## Trypanosoma cruzi C4B63_42g178 (histidine--tRNA ligase)

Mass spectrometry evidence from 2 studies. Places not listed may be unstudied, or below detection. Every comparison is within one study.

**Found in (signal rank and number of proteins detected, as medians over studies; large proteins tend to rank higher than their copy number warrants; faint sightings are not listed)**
cultured cells: #1000 of 3200 (1 study)
cultured cells (Trypanosoma cruzi with Rattus norvegicus): #1200 of 3100 (1 study)

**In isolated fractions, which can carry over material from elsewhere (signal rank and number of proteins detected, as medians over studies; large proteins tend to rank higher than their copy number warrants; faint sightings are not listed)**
cultured cells, soluble fraction: #360 of 2000 (1 study)

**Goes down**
Trypanosoma cruzi Sylvio X10 amastigotes purified from infected H9-C2 cardiomyocyte cultures vs Trypanosoma cruzi Sylvio X10 epimastigotes from axenic culture; amastigotes vs epimastigotes: 1.4-fold (n=4)